# Proteins in mouse OT-I CD8+ T cells activated for 48 hours at a range of transferrin-iron levels [1-404 of 5659]

CD8+ T cells from OT-I mice, whose T-cell receptor recognises an ovalbumin peptide, were activated in culture for 48 hours in media whose holotransferrin ranged from roughly serum-like to very low, with total transferrin held constant. Transferrin-bound iron is the main route by which dividing cells take up iron, which they need for iron–sulphur and haem enzymes in mitochondria and for DNA synthesis. Cells were fixed, sorted for those alive at fixation and digested for whole-cell proteomics; this page combines all iron conditions.

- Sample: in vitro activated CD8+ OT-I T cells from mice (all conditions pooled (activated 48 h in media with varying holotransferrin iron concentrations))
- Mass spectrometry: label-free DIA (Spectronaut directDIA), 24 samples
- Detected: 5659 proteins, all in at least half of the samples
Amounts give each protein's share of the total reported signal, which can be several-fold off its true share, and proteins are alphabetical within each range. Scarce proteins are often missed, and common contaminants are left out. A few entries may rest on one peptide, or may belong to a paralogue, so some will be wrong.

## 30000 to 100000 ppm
Histone H2A type 1-B (H2ac4/H2ac6/H2ac7/…) [C0HKE1]; Histone H2B type 1-F/J/L (H2bc7) [P10853]; Histone H4 (H4c1) [P62806].

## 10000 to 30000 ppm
Actin, cytoplasmic 1 (Actb) [P60710]; Elongation factor 1-alpha 1 (Eef1a1) [P10126]; Histone H1.3 (H1-3) [P43277]; Histone H3.1 (H3c1/H3c2) [P68433]; Heat shock cognate 71 kDa protein (Hspa8) [P63017]; Nucleolin (Ncl) [P09405].

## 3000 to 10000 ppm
ATP synthase F(1) complex subunit alpha, mitochondrial (Atp5f1a) [Q03265]; ATP synthase F(1) complex catalytic subunit beta, mitochondrial (Atp5f1b) [P56480]; Nucleolar RNA helicase 2 (Ddx21) [Q9JIK5]; Elongation factor 2 (Eef2) [P58252]; Glyceraldehyde-3-phosphate dehydrogenase (Gapdh) [P16858]; Histone H1.2 (H1-2) [P15864]; Histone H1.4 (H1-4) [P43274]; Histone H1.5 (H1-5) [P43276]; Heterogeneous nuclear ribonucleoproteins A2/B1 (Hnrnpa2b1) [O88569]; Heterogeneous nuclear ribonucleoprotein A3 (Hnrnpa3) [Q8BG05]; Heterogeneous nuclear ribonucleoprotein K (Hnrnpk) [P61979]; Heterogeneous nuclear ribonucleoprotein M (Hnrnpm) [Q9D0E1]; Heterogeneous nuclear ribonucleoprotein U (Hnrnpu) [Q8VEK3]; Heat shock protein HSP 90-beta (Hsp90ab1) [P11499]; Endoplasmic reticulum chaperone BiP (Hspa5) [P20029]; Stress-70 protein, mitochondrial (Hspa9) [P38647]; 60 kDa heat shock protein, mitochondrial (Hspd1) [P63038]; 10 kDa heat shock protein, mitochondrial (Hspe1) [Q64433]; Myosin-9 (Myh9) [Q8VDD5].
Nucleophosmin (Npm1) [Q61937]; Large ribosomal subunit protein eL13 (Rpl13) [P47963]; Large ribosomal subunit protein eL27 (Rpl27) [P61358]; Large ribosomal subunit protein uL4 (Rpl4) [Q9D8E6]; Large ribosomal subunit protein eL6 (Rpl6) [P47911]; Large ribosomal subunit protein uL30 (Rpl7) [P14148]; Small ribosomal subunit protein uS15 (Rps13) [P62301]; Small ribosomal subunit protein uS9 (Rps16) [P14131]; Small ribosomal subunit protein uS13 (Rps18) [P62270]; Small ribosomal subunit protein uS3 (Rps3) [P62908]; Small ribosomal subunit protein eS1 (Rps3a) [P97351]; Small ribosomal subunit protein eS4 (Rps4x) [P62702]; Small ribosomal subunit protein uS4 (Rps9) [Q6ZWN5]; Tubulin alpha-1A chain (Tuba1a) [P68369]; Tubulin beta-4B chain (Tubb4b) [P68372].

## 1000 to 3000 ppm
Beta-actin-like protein 2 (Actbl2) [Q8BFZ3]; Multifunctional protein CAD (Cad) [B2RQC6]; Calreticulin (Calr) [P14211]; Calnexin (Canx) [P35564]; T-complex protein 1 subunit beta (Cct2) [P80314]; T-complex protein 1 subunit gamma (Cct3) [P80318]; T-complex protein 1 subunit delta (Cct4) [P80315]; T-complex protein 1 subunit epsilon (Cct5) [P80316]; T-complex protein 1 subunit zeta (Cct6a) [P80317]; T-complex protein 1 subunit eta (Cct7) [P80313]; T-complex protein 1 subunit theta (Cct8) [P42932]; Cofilin-1 (Cfl1) [P18760]; Clathrin heavy chain 1 (Cltc) [Q68FD5]; Conserved oligomeric Golgi complex subunit 3 (Cog3) [Q8CI04]; Coronin-1A (Coro1a) [O89053]; Probable ATP-dependent RNA helicase DDX17 (Ddx17) [Q501J6]; ATP-dependent RNA helicase DDX39A (Ddx39a) [Q8VDW0]; ATP-dependent RNA helicase DDX3X (Ddx3x) [Q62167]; Probable ATP-dependent RNA helicase DDX5 (Ddx5) [Q61656]; ATP-dependent RNA helicase A (Dhx9) [O70133]; Elongation factor 1-gamma (Eef1g) [Q9D8N0]; 116 kDa U5 small nuclear ribonucleoprotein component (Eftud2) [O08810]; Eukaryotic translation initiation factor 3 subunit A (Eif3a) [P23116]; Eukaryotic initiation factor 4A-I (Eif4a1) [P60843]; Eukaryotic translation initiation factor 5A-1 (Eif5a) [P63242]; Bifunctional glutamate/proline--tRNA ligase (Eprs1) [Q8CGC7]; Fatty acid synthase (Fasn) [P19096]; rRNA 2'-O-methyltransferase fibrillarin (Fbl) [P35550]; Filamin-A (Flna) [Q8BTM8].
Ras GTPase-activating protein-binding protein 1 (G3bp1) [P97855]; Granzyme E (Gzme) [P08884]; Histone H1.1 (H1-1) [P43275]; Heterogeneous nuclear ribonucleoprotein A1 (Hnrnpa1) [P49312]; Heterogeneous nuclear ribonucleoprotein A/B (Hnrnpab) [Q99020]; Heterogeneous nuclear ribonucleoproteins C1/C2 (Hnrnpc) [Q9Z204]; Heterogeneous nuclear ribonucleoprotein F (Hnrnpf) [Q9Z2X1]; Heterogeneous nuclear ribonucleoprotein L (Hnrnpl) [Q8R081]; Heat shock protein HSP 90-alpha (Hsp90aa1) [P07901]; Endoplasmin (Hsp90b1) [P08113]; Far upstream element-binding protein 2 (Khsrp) [Q3U0V1]; Plastin-2 (Lcp1) [Q61233]; Lamin-B1 (Lmnb1) [P14733]; Core histone macro-H2A.1 (Macroh2a1) [Q9QZQ8]; Malate dehydrogenase, mitochondrial (Mdh2) [P08249]; Moesin (Msn) [P26041]; Myb-binding protein 1A (Mybbp1a) [Q7TPV4]; Non-POU domain-containing octamer-binding protein (Nono) [Q99K48]; Nucleolar protein 56 (Nop56) [Q9D6Z1]; Protein disulfide-isomerase (P4hb) [P09103]; Proliferation-associated protein 2G4 (Pa2g4) [P50580]; Polyadenylate-binding protein 1 (Pabpc1) [P29341]; Protein disulfide-isomerase A3 (Pdia3) [P27773]; Phosphoglycerate kinase 1 (Pgk1) [P09411]; Prohibitin 1 (Phb1) [P67778]; Prohibitin-2 (Phb2) [O35129]; Pyruvate kinase PKM (Pkm) [P52480]; Peptidyl-prolyl cis-trans isomerase A (Ppia) [P17742]; Peroxiredoxin-1 (Prdx1) [P35700].
Pre-mRNA-processing-splicing factor 8 (Prpf8) [Q99PV0]; Polypyrimidine tract-binding protein 1 (Ptbp1) [P17225]; Receptor-type tyrosine-protein phosphatase C (Ptprc) [P06800]; Small ribosomal subunit protein RACK1 (Rack1) [P68040]; GTP-binding nuclear protein Ran (Ran) [P62827]; RNA binding motif protein, X-linked-like-1 (Rbmxl1) [Q91VM5]; Large ribosomal subunit protein uL16 (Rpl10) [Q6ZWV3]; Large ribosomal subunit protein uL1 (Rpl10a) [P53026]; Large ribosomal subunit protein uL5 (Rpl11) [Q9CXW4]; Large ribosomal subunit protein uL11 (Rpl12) [P35979]; Large ribosomal subunit protein uL13 (Rpl13a) [P19253]; Large ribosomal subunit protein eL14 (Rpl14) [Q9CR57]; Large ribosomal subunit protein eL15 (Rpl15) [Q9CZM2]; Large ribosomal subunit protein uL22 (Rpl17) [Q9CPR4]; Large ribosomal subunit protein eL18 (Rpl18) [P35980]; Large ribosomal subunit protein eL19 (Rpl19) [P84099]; Large ribosomal subunit protein uL23 (Rpl23a) [P62751]; Large ribosomal subunit protein eL24 (Rpl24) [Q8BP67]; Large ribosomal subunit protein uL24 (Rpl26) [P61255]; Large ribosomal subunit protein uL15 (Rpl27a) [P14115]; Large ribosomal subunit protein eL28 (Rpl28) [P41105]; Large ribosomal subunit protein uL3 (Rpl3) [P27659]; Large ribosomal subunit protein eL31 (Rpl31) [P62900]; Large ribosomal subunit protein eL32 (Rpl32) [P62911]; Large ribosomal subunit protein eL34 (Rpl34) [Q9D1R9]; Large ribosomal subunit protein uL29 (Rpl35) [Q6ZWV7]; Large ribosomal subunit protein eL33 (Rpl35a) [O55142]; Large ribosomal subunit protein uL18 (Rpl5) [P47962]; Large ribosomal subunit protein eL8 (Rpl7a) [P12970].
Large ribosomal subunit protein uL2 (Rpl8) [P62918]; Large ribosomal subunit protein uL10 (Rplp0) [P14869]; Large ribosomal subunit protein P2 (Rplp2) [P99027]; Small ribosomal subunit protein eS10 (Rps10) [P63325]; Small ribosomal subunit protein uS17 (Rps11) [P62281]; Small ribosomal subunit protein uS11 (Rps14) [P62264]; Small ribosomal subunit protein uS8 (Rps15a) [P62245]; Small ribosomal subunit protein eS19 (Rps19) [Q9CZX8]; Small ribosomal subunit protein uS5 (Rps2) [P25444]; Small ribosomal subunit protein uS12 (Rps23) [P62267]; Small ribosomal subunit protein eS25 (Rps25) [P62852]; Small ribosomal subunit protein eS26 (Rps26) [P62855]; Ubiquitin-ribosomal protein eS31 fusion protein (Rps27a) [P62983]; Small ribosomal subunit protein eS6 (Rps6) [P62754]; Small ribosomal subunit protein eS7 (Rps7) [P62082]; Small ribosomal subunit protein eS8 (Rps8) [P62242]; Small ribosomal subunit protein uS2 (Rpsa) [P14206]; SERPINE1 mRNA-binding protein 1 (Serbp1) [Q9CY58]; Splicing factor, proline- and glutamine-rich (Sfpq) [Q8VIJ6]; Serine hydroxymethyltransferase, mitochondrial (Shmt2) [Q9CZN7]; ADP/ATP translocase 2 (Slc25a5) [P51881]; Staphylococcal nuclease domain-containing protein 1 (Snd1) [Q78PY7]; U5 small nuclear ribonucleoprotein 200 kDa helicase (Snrnp200) [Q6P4T2]; Serine/arginine-rich splicing factor 1 (Srsf1) [Q6PDM2]; T-complex protein 1 subunit alpha (Tcp1) [P11983]; Transketolase (Tkt) [P40142]; DNA topoisomerase 2-alpha (Top2a) [Q01320]; Tropomyosin alpha-3 chain (Tpm3) [P21107]; Transitional endoplasmic reticulum ATPase (Vcp) [Q01853].
Vimentin (Vim) [P20152]; Y-box-binding protein 1 (Ybx1) [P62960]; Y-box-binding protein 3 (Ybx3) [Q9JKB3].

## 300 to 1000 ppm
ATP-citrate synthase (Acly) [Q91V92]; Aconitate hydratase, mitochondrial (Aco2) [Q99KI0]; Actin, alpha skeletal muscle (Acta1) [P68134]; Alpha-actinin-4 (Actn4) [P57780]; Actin-related protein 2 (Actr2) [P61161]; Actin-related protein 3 (Actr3) [Q99JY9]; Adenosylhomocysteinase (Ahcy) [P50247]; Delta-1-pyrroline-5-carboxylate synthase (Aldh18a1) [Q9Z110]; Fructose-bisphosphate aldolase A (Aldoa) [P05064]; THO complex subunit 4 (Alyref) [O08583]; Actin-related protein 2/3 complex subunit 1B (Arpc1b) [Q9WV32].
Actin-related protein 2/3 complex subunit 2 (Arpc2) [Q9CVB6]; Actin-related protein 2/3 complex subunit 4 (Arpc4) [P59999]; Sodium/potassium-transporting ATPase subunit alpha-1 (Atp1a1) [Q8VDN2]; ATP synthase F(1) complex subunit gamma, mitochondrial (Atp5f1c) [Q91VR2]; ATP synthase peripheral stalk subunit d, mitochondrial (Atp5pd) [Q9DCX2]; ATP synthase peripheral stalk subunit OSCP, mitochondrial (Atp5po) [Q9DB20]; Phospholipid-transporting ATPase (Atp8b4) [A2ANX3]; Ataxin-2-like protein (Atxn2l) [Q7TQH0]; Transcription factor BTF3 (Btf3) [Q64152]; Caprin-1 (Caprin1) [Q60865]; F-actin-capping protein subunit alpha-1 (Capza1) [P47753].
F-actin-capping protein subunit beta (Capzb) [P47757]; Caspase-8 (Casp8) [O89110]; Cell division cycle 5-like protein (Cdc5l) [Q6A068]; Chromodomain-helicase-DNA-binding protein 4 (Chd4) [Q6PDQ2]; Coatomer subunit alpha (Copa) [Q8CIE6]; Citrate synthase, mitochondrial (Cs) [Q9CZU6]; Cold shock domain-containing protein E1 (Csde1) [Q91W50]; Aspartate--tRNA ligase, cytoplasmic (Dars1) [Q922B2]; ATP-dependent RNA helicase DDX1 (Ddx1) [Q91VR5]; ATP-dependent RNA helicase DDX18 (Ddx18) [Q8K363]; Probable ATP-dependent RNA helicase DDX46 (Ddx46) [Q569Z5].
ATP-dependent RNA helicase DHX15 (Dhx15) [O35286]; H/ACA ribonucleoprotein complex subunit DKC1 (Dkc1) [Q9ESX5]; DNA (cytosine-5)-methyltransferase 1 (Dnmt1) [P13864]; Dedicator of cytokinesis protein 2 (Dock2) [Q8C3J5]; Cytoplasmic dynein 1 heavy chain 1 (Dync1h1) [Q9JHU4]; Elongation factor 1-beta (Eef1b) [O70251]; Elongation factor 1-delta (Eef1d) [P57776]; Eukaryotic translation initiation factor 2 subunit 1 (Eif2s1) [Q6ZWX6]; Eukaryotic translation initiation factor 2 subunit 2 (Eif2s2) [Q99L45]; Eukaryotic translation initiation factor 2 subunit 3, Y-linked (Eif2s3y) [Q9Z0N2]; Eukaryotic translation initiation factor 3 subunit B (Eif3b) [Q8JZQ9].
Eukaryotic translation initiation factor 3 subunit C (Eif3c) [Q8R1B4]; Eukaryotic translation initiation factor 3 subunit D (Eif3d) [O70194]; Eukaryotic translation initiation factor 3 subunit E (Eif3e) [P60229]; Eukaryotic translation initiation factor 3 subunit H (Eif3h) [Q91WK2]; Eukaryotic translation initiation factor 3 subunit I (Eif3i) [Q9QZD9]; Eukaryotic translation initiation factor 3 subunit L (Eif3l) [Q8QZY1]; Eukaryotic initiation factor 4A-III (Eif4a3) [Q91VC3]; Eukaryotic translation initiation factor 4B (Eif4b) [Q8BGD9]; Eukaryotic translation initiation factor 4 gamma 1 (Eif4g1) [Q6NZJ6]; ELAV-like protein 1 (Elavl1) [P70372]; Alpha-enolase (Eno1) [P17182].
Enhancer of rudimentary homolog (Erh) [P84089]; Extended synaptotagmin-1 (Esyt1) [Q3U7R1]; Ubiquitin-like FUBI-ribosomal protein eS30 fusion protein (Fau) [P62862]; Far upstream element-binding protein 1 (Fubp1) [Q91WJ8]; RNA-binding protein FUS (Fus) [P56959]; Neutral alpha-glucosidase AB (Ganab) [Q8BHN3]; Stalled ribosome sensor GCN1 (Gcn1) [E9PVA8]; Glutamate dehydrogenase 1, mitochondrial (Glud1) [P26443]; GMP synthase [glutamine-hydrolyzing] (Gmps) [Q3THK7]; Aspartate aminotransferase, mitochondrial (Got2) [P05202]; GTP-binding protein 4 (Gtpbp4) [Q99ME9].
Granzyme B(G,H) (Gzmb) [P04187]; H-2 class I histocompatibility antigen, D-B alpha chain (H2-D1) [P01899]; H-2 class I histocompatibility antigen, K-B alpha chain (H2-K1) [P01901]; Histone H2A type 2-B (H2ac21) [Q64522]; Histone H2A.Z (H2az1/H2az2) [P0C0S6]; Vigilin (Hdlbp) [Q8VDJ3]; HEAT repeat-containing 1 (Heatr1) [G3X9B1]; High mobility group protein B1 (Hmgb1) [P63158]; High mobility group protein B2 (Hmgb2) [P30681]; Heterogeneous nuclear ribonucleoprotein A0 (Hnrnpa0) [Q9CX86]; Heterogeneous nuclear ribonucleoprotein D0 (Hnrnpd) [Q60668].
Heterogeneous nuclear ribonucleoprotein R (Hnrnpr) [Q8VHM5]; Heterogeneous nuclear ribonucleoprotein U-like protein 2 (Hnrnpul2) [Q00PI9]; Heat shock 70 kDa protein 1-like (Hspa1l) [P16627]; Heat shock-related 70 kDa protein 2 (Hspa2) [P17156]; Hypoxia up-regulated protein 1 (Hyou1) [Q9JKR6]; Isoleucine--tRNA ligase, cytoplasmic (Iars1) [Q8BU30]; Isocitrate dehydrogenase [NAD] subunit alpha, mitochondrial (Idh3a) [Q9D6R2]; Interleukin enhancer-binding factor 3 (Ilf3) [Q9Z1X4]; MICOS complex subunit Mic60 (Immt) [Q8CAQ8]; Ras GTPase-activating-like protein IQGAP1 (Iqgap1) [Q9JKF1]; Lysine--tRNA ligase (Kars1) [Q99MN1].
KH domain-containing, RNA-binding, signal transduction-associated protein 1 (Khdrbs1) [Q60749]; Importin subunit alpha-1 (Kpna2) [P52293]; Importin subunit beta-1 (Kpnb1) [P70168]; Kynurenine--oxoglutarate transaminase 3 (Kyat3) [Q71RI9]; La-related protein 1 (Larp1) [Q6ZQ58]; Leucine--tRNA ligase, cytoplasmic (Lars1) [Q8BMJ2]; Delta(14)-sterol reductase LBR (Lbr) [Q3U9G9]; Lymphocyte cytosolic protein 2 (Lcp2) [Q60787]; L-lactate dehydrogenase A chain (Ldha) [P06151]; Leucine-rich PPR motif-containing protein, mitochondrial (Lrpprc) [Q6PB66]; Mitogen-activated protein kinase kinase kinase 19 (Map3k19) [E9Q3S4].
Methionine--tRNA ligase, cytoplasmic (Mars1) [Q68FL6]; Matrin-3 (Matr3) [Q8K310]; DNA replication licensing factor MCM2 (Mcm2) [P97310]; DNA replication licensing factor MCM3 (Mcm3) [P25206]; DNA replication licensing factor MCM4 (Mcm4) [P49717]; DNA replication licensing factor MCM5 (Mcm5) [P49718]; DNA replication licensing factor MCM6 (Mcm6) [P97311]; DNA replication licensing factor MCM7 (Mcm7) [Q61881]; Macrophage migration inhibitory factor (Mif) [P34884]; Proliferation marker protein Ki-67 (Mki67) [E9PVX6]; Adenylyltransferase and sulfurtransferase MOCS3 (Mocs3) [A2BDX3].
mRNA turnover protein 4 homolog (Mrto4) [Q9D0I8]; Metastasis-associated protein MTA2 (Mta2) [Q9R190]; C-1-tetrahydrofolate synthase, cytoplasmic (Mthfd1) [Q922D8]; Monofunctional C1-tetrahydrofolate synthase, mitochondrial (Mthfd1l) [Q3V3R1]; Bifunctional methylenetetrahydrofolate dehydrogenase/cyclohydrolase, mitochondrial (Mthfd2) [P18155]; Myosin regulatory light chain 12B (Myl12b) [Q3THE2]; Myosin light polypeptide 6 (Myl6) [Q60605]; Unconventional myosin-Ig (Myo1g) [Q5SUA5]; Nascent polypeptide-associated complex subunit alpha, muscle-specific form (Naca) [P70670]; Asparagine--tRNA ligase, cytoplasmic (Nars1) [Q8BP47]; RNA cytidine acetyltransferase (Nat10) [Q8K224].
Nucleoside diphosphate kinase B (Nme2) [Q01768]; Nucleolar and coiled-body phosphoprotein 1 (Nolc1) [E9Q5C9]; 28S rRNA (cytosine-C(5))-methyltransferase (Nop2) [Q922K7]; Nucleolar protein 58 (Nop58) [Q6DFW4]; RNA cytosine C(5)-methyltransferase NSUN2 (Nsun2) [Q1HFZ0]; Nuclear migration protein nudC (Nudc) [O35685]; Nuclear mitotic apparatus protein 1 (Numa1) [E9Q7G0]; Nucleoporin 205 (Nup205) [B9EJ54]; Ornithine aminotransferase, mitochondrial (Oat) [P29758]; 2-oxoglutarate dehydrogenase complex component E1 (Ogdh) [Q60597]; Polyadenylate-binding protein (Pabpc4) [A3KFU5].
Bifunctional phosphoribosylaminoimidazole carboxylase/phosphoribosylaminoimidazole succinocarboxamide synthetase (Paics) [Q9DCL9]; Poly(rC)-binding protein 2 (Pcbp2) [Q61990]; Proliferating cell nuclear antigen (Pcna) [P17918]; Protein RRP5 homolog (Pdcd11) [Q6NS46]; Protein disulfide-isomerase A4 (Pdia4) [P08003]; Profilin-1 (Pfn1) [P62962]; 6-phosphogluconate dehydrogenase, decarboxylating (Pgd) [Q9DCD0]; D-3-phosphoglycerate dehydrogenase (Phgdh) [Q61753]; Plectin (Plec) [Q9QXS1]; cAMP-dependent protein kinase type I-alpha regulatory subunit (Prkar1a) [Q9DBC7]; Protein arginine N-methyltransferase 1 (Prmt1) [Q9JIF0].
Pre-mRNA-processing factor 19 (Prpf19) [Q99KP6]; Protein PRRC2C (Prrc2c) [Q3TLH4]; Tyrosine-protein phosphatase non-receptor type 6 (Ptpn6) [P29351]; Ras-related protein Rab-13 (Rab13) [Q9DD03]; Ras-related protein Rab-7a (Rab7a) [P51150]; RNA-binding protein Raly (Raly) [Q64012]; E3 SUMO-protein ligase RanBP2 (Ranbp2) [Q9ERU9]; Ras-related protein Rap-1b (Rap1b) [Q99JI6]; Arginine--tRNA ligase, cytoplasmic (Rars1) [Q9D0I9]; Histone-binding protein RBBP4 (Rbbp4) [Q60972]; RNA-binding protein 14 (Rbm14) [Q8C2Q3].
RNA-binding protein 3 (Rbm3) [O89086]; Regulator of chromosome condensation (Rcc1) [Q8VE37]; Protein RCC2 (Rcc2) [Q8BK67]; E3 ubiquitin-protein ligase RNF213 (Rnf213) [E9Q555]; Large ribosomal subunit protein eL20 (Rpl18a) [P62717]; Large ribosomal subunit protein eL21 (Rpl21) [O09167]; Large ribosomal subunit protein eL22 (Rpl22) [P67984]; Large ribosomal subunit protein uL14 (Rpl23) [P62830]; Large ribosomal subunit protein eL29 (Rpl29) [P47915]; Large ribosomal subunit protein eL30 (Rpl30) [P62889]; Large ribosomal subunit protein eL36 (Rpl36) [P47964].
Large ribosomal subunit protein eL42 (Rpl36a) [P83882]; Large ribosomal subunit protein eL38 (Rpl38) [Q9JJI8]; Large ribosomal subunit protein uL6 (Rpl9) [P51410]; Dolichyl-diphosphooligosaccharide--protein glycosyltransferase subunit 1 (Rpn1) [Q91YQ5]; Small ribosomal subunit protein eS12 (Rps12) [P63323]; Small ribosomal subunit protein uS19 (Rps15) [P62843]; Small ribosomal subunit protein eS17 (Rps17) [P63276]; Small ribosomal subunit protein uS10 (Rps20) [P60867]; Small ribosomal subunit protein eS21 (Rps21) [Q9CQR2]; Small ribosomal subunit protein eS24 (Rps24) [P62849]; Small ribosomal subunit protein eS28 (Rps28) [P62858].
Small ribosomal subunit protein uS7 (Rps5) [P97461]; RRP12-like protein (Rrp12) [Q6P5B0]; Ribosomal L1 domain-containing protein 1 (Rsl1d1) [Q8BVY0]; RNA-splicing ligase RtcB homolog (Rtcb) [Q99LF4]; RuvB-like 1 (Ruvbl1) [P60122]; RuvB-like 2 (Ruvbl2) [Q9WTM5]; U4/U6.U5 tri-snRNP-associated protein 1 (Sart1) [Q9Z315]; DNA-binding protein SATB1 (Satb1) [Q60611]; Protein SET (Set) [Q9EQU5]; Splicing factor 3A subunit 1 (Sf3a1) [Q8K4Z5]; Splicing factor 3B subunit 1 (Sf3b1) [Q99NB9].
Splicing factor 3B subunit 2 (Sf3b2) [Q3UJB0]; Splicing factor 3B subunit 3 (Sf3b3) [Q921M3]; Solute carrier family 25 member 3 (Slc25a3) [Q8VEM8]; Amino acid transporter heavy chain SLC3A2 (Slc3a2) [P10852]; SWI/SNF-related matrix-associated actin-dependent regulator of chromatin subfamily A member 5 (Smarca5) [Q91ZW3]; Structural maintenance of chromosomes protein 2 (Smc2) [Q8CG48]; Structural maintenance of chromosomes protein 3 (Smc3) [Q9CW03]; Structural maintenance of chromosomes flexible hinge domain-containing protein 1 (Smchd1) [Q6P5D8]; U1 small nuclear ribonucleoprotein 70 kDa (Snrnp70) [Q62376]; U1 small nuclear ribonucleoprotein A (Snrpa) [Q62189]; U2 small nuclear ribonucleoprotein A' (Snrpa1) [P57784].
NHP2-like protein 1 (Snu13) [Q9D0T1]; Spectrin alpha chain, non-erythrocytic 1 (Sptan1) [P16546]; Spectrin beta chain, non-erythrocytic 1 (Sptbn1) [Q62261]; Serine/arginine repetitive matrix protein 2 (Srrm2) [Q8BTI8]; Serine/arginine-rich splicing factor 2 (Srsf2) [Q62093]; Serine/arginine-rich splicing factor 3 (Srsf3) [P84104]; Serine/arginine-rich splicing factor 4 (Srsf4) [Q8VE97]; Serine/arginine-rich splicing factor 6 (Srsf6) [Q3TWW8]; Serine/arginine-rich splicing factor 7 (Srsf7) [Q8BL97]; Lupus La protein homolog (Ssb) [P32067]; FACT complex subunit SSRP1 (Ssrp1) [Q08943].
Signal transducer and activator of transcription 1 (Stat1) [P42225]; Stress-induced-phosphoprotein 1 (Stip1) [Q60864]; Activated RNA polymerase II transcriptional coactivator p15 (Sub1) [P11031]; FACT complex subunit SPT16 (Supt16h) [Q920B9]; Heterogeneous nuclear ribonucleoprotein Q (Syncrip) [Q7TMK9]; TAF15 RNA polymerase II, TATA box binding protein (TBP)-associated factor (Taf15) [Q8BQ46]; Tapasin (Tapbp) [Q9R233]; TAR DNA-binding protein 43 (Tardbp) [Q921F2]; Treacle protein (Tcof1) [O08784]; Transferrin receptor protein 1 (Tfrc) [Q62351]; Thyroid hormone receptor-associated protein 3 (Thrap3) [Q569Z6].
Talin-1 (Tln1) [P26039]; Lamina-associated polypeptide 2, isoforms beta/delta/epsilon/gamma (Tmpo) [Q61029]; Transportin-1 (Tnpo1) [Q8BFY9]; Transportin-3 (Tnpo3) [Q6P2B1]; DNA topoisomerase 1 (Top1) [Q04750]; DNA topoisomerase 2-beta (Top2b) [Q64511]; Nucleoprotein TPR (Tpr) [F6ZDS4]; Heat shock protein 75 kDa, mitochondrial (Trap1) [Q9CQN1]; Transcription intermediary factor 1-beta (Trim28) [Q62318]; Tubulin beta-2A chain (Tubb2a) [Q7TMM9]; Tubulin beta-5 chain (Tubb5) [P99024].
Elongation factor Tu, mitochondrial (Tufm) [Q8BFR5]; Splicing factor U2AF 65 kDa subunit (U2af2) [P26369]; E3 ubiquitin-protein ligase UHRF1 (Uhrf1) [Q8VDF2]; Regulator of nonsense transcripts 1 (Upf1) [Q9EPU0]; Cytochrome b-c1 complex subunit 2, mitochondrial (Uqcrc2) [Q9DB77]; Small subunit processome component 20 homolog (Utp20) [Q5XG71]; Valine--tRNA ligase (Vars1) [Q9Z1Q9]; Exportin-1 (Xpo1) [Q6P5F9]; 14-3-3 protein beta/alpha (Ywhab) [Q9CQV8]; 14-3-3 protein epsilon (Ywhae) [P62259]; 14-3-3 protein zeta/delta (Ywhaz) [P63101].

Core histones and linker histone H1 variants head the list, as expected for lymphocytes, which have a large nucleus relative to their cytoplasm. Beneath them sit the usual abundant machinery of a growing cell: translation elongation factors, many ribosomal subunits, nucleolin and nucleophosmin, hnRNPs, cytosolic and mitochondrial chaperones, and ATP synthase subunits. This is consistent with blasting T cells that are building ribosomes and mitochondria.